Title: Pik3r3 Phosphatidylinositol 3-kinase regulatory subunit gamma in Mus musculus

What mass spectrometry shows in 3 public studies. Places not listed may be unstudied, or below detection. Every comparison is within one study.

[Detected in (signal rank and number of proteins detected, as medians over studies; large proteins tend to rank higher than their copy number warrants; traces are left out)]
* spermatogonia	rank 4700 of 7300 (1 study)
* podocytes	rank 4900 of 7400 (1 study)

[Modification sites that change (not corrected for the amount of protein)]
* Y199 phosphotyrosine (Q64143): mouse NMuMG mammary epithelial cells stably expressing the indicated construct; Fgfr2 lacking exon 18 vs full-length Fgfr2: 1.8-fold lower (n=3)